**Ribonuclease L inhibitor, putative (Tc00.1047053508637.150) in Trypanosoma cruzi [Q4DLI2]**

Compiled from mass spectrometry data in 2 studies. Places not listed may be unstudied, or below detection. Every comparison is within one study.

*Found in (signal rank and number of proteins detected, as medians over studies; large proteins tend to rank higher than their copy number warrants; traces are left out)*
epimastigotes — #960 of 7500 (1 study)
cultured cells — #690 of 3200 (1 study)
amastigotes — #1000 of 4700 (1 study)
trypomastigotes — #1200 of 3400 (1 study)
cultured cells (Trypanosoma cruzi with Rattus norvegicus) — #1200 of 3100 (1 study)

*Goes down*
Trypanosoma cruzi Sylvio X10 metacyclic trypomastigotes purified from culture vs Trypanosoma cruzi Sylvio X10 epimastigotes from axenic culture | metacyclic trypomastigotes vs epimastigotes | 2.1-fold (n=4)
Trypanosoma cruzi Sylvio X10 amastigotes purified from infected H9-C2 cardiomyocyte cultures vs Trypanosoma cruzi Sylvio X10 epimastigotes from axenic culture | amastigotes vs epimastigotes | 2.1-fold (n=4)
Trypanosoma cruzi Sylvio X10 cell culture-derived trypomastigotes from infected H9-C2 cardiomyocyte cultures vs Trypanosoma cruzi Sylvio X10 epimastigotes from axenic culture | cell-derived trypomastigotes vs epimastigotes | 1.6-fold (n=4)